# IDP1 (Isocitrate dehydrogenase [NADP], mitochondrial), Saccharomyces cerevisiae

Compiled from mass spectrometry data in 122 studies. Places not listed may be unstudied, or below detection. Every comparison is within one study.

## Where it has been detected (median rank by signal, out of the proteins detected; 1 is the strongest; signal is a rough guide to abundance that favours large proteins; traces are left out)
• cultured cells: rank 250 of 2700 (96 studies, middle half 200 to 330)
• colonies: rank 310 of 2500 (1 study)
• meiotic cells: rank 340 of 2600 (1 study)
• yeast bread (Triticum aestivum with Saccharomyces cerevisiae): rank 840 of 1400 (1 study)

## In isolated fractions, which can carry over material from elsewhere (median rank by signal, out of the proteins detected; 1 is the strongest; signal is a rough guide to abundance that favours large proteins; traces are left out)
• cultured cells, mitochondria: rank 27 of 2600 (7 studies, 19 to 83)
• cultured cells, 3,000 g pellet: rank 67 of 3900 (1 study)
• cultured cells, 1,000 g pellet: rank 100 of 3900 (1 study)
• cultured cells, crude membranes: rank 210 of 3500 (1 study)
• cultured cells, 6,000 g pellet: rank 220 of 4000 (1 study)
• cultured cells, nucleus: rank 220 of 3400 (2 studies, 150 to 300)
• cultured cells, soluble fraction: rank 190 of 2200 (4 studies, 110 to 330)
• cultured cells, chromatin: rank 280 of 4600 (1 study)
• cultured cells, vacuoles: rank 170 of 1600 (4 studies, 88 to 370)
• cultured cells, vacuolar membrane: rank 270 of 2600 (1 study)
• cultured cells, monosome fraction F1: rank 220 of 1000 (1 study)
• cultured cells, size-exclusion fraction 6 (high molecular weight): rank 170 of 580 (1 study)
• cultured cells, insoluble fraction: rank 400 of 3000 (2 studies, 400 to 410)

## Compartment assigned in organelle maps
• mitochondrion: yeast cells

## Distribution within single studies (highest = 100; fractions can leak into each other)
• fractions of cultured cells: whole 100, crude membranes 90, ER membranes, Rtn1 immunoisolation 24, carbonate-washed membranes 16
• fractions of cultured cells: 50 kDa filter retentate 100, 100 kDa filter retentate 56, 30 kDa filter retentate 7
• fractions of cultured cells: 3,000 g pellet 100, 1,000 g pellet 80, 6,000 g pellet 24, 12,000 g pellet 1, down to cytosol 1

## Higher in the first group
• nitrogen limitation (C/N 30) vs carbon limitation [Saccharomyces cerevisiae chemostat cultures at dilution rate 0.2 per hour]: 1.7× (n=2)
• nitrogen limitation (C/N 50) vs carbon limitation [Saccharomyces cerevisiae chemostat cultures at dilution rate 0.2 per hour]: 1.8× (n=2)
• nitrogen limitation (C/N 115) vs carbon limitation [Saccharomyces cerevisiae chemostat cultures at dilution rate 0.2 per hour]: 2.1× (n=2)
• 0.45 mM H2O2 (15 min) vs untreated, monosome fraction [sucrose gradient fractions of formaldehyde-crosslinked cytoplasmic extracts from Saccharomyces cerevisiae BY4741 cells]: 1.7× (n=4)
• pho81 deletion vs wild type, both under phosphate starvation [Saccharomyces cerevisiae W303-derived yeast cells]: 1.6× (n=3)
• atg13 pho81 double deletion vs wild type, both under phosphate starvation [Saccharomyces cerevisiae W303-derived yeast cells]: 1.7× (n=3)
• desiccated and rehydrated soluble fraction vs total lysate [clarified lysate of Saccharomyces cerevisiae BY4742 cells from log-phase culture]: 2× (n=3)

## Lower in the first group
• NatB catalytic subunit (naa20) knockout vs wild type, both in synthetic complete medium at 30 °C [BY4741 yeast cells]: 1.6× (n=4)
• NatA knockout vs wild type, both grown on glycerol [BY4741 yeast cells]: 1.7× (n=3)
• 10 mM 3-AT (15 min) vs untreated, monosome fraction [sucrose gradient fractions of formaldehyde-crosslinked cytoplasmic extracts from Saccharomyces cerevisiae BY4741 cells]: 1.5× (n=4)
• 10 h vs 0 h in sporulation medium [diploid SK1 budding yeast cells]: 1.6× (n=3)

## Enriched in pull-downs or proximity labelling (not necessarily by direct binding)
• HA-PUB1 mutant N pull-down vs background control pull-down [anti-HA pull-downs from Saccharomyces cerevisiae cell lysates]: 2.4× (n=5)
• Psd1-His vs untagged wild type [Psd1-His containing complexes from mitochondria of Saccharomyces cerevisiae]: 2.9× (n=4)
• intermembrane space APEX vs no APEX, wild type [streptavidin pull-downs of biotinylated proteins from isolated mitochondria of Saccharomyces cerevisiae]: 2.7× (n=4)

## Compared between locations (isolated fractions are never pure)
• pellet vs supernatant fraction, unstressed [high-speed sedimentation fractions of cross-linked lysate of Saccharomyces cerevisiae cells expressing Myc-tagged Tpk3]: 44× lower (n=3)
• Elo3-isolated ER membranes vs whole cell lysate [Saccharomyces cerevisiae cells expressing Elo3 bait grown in SCD complete medium]: 3.5× lower (n=3)
• Rtn1-isolated ER membranes vs whole cell lysate [Saccharomyces cerevisiae cells expressing Rtn1 bait grown in SCD complete medium]: 3.6× lower (n=3)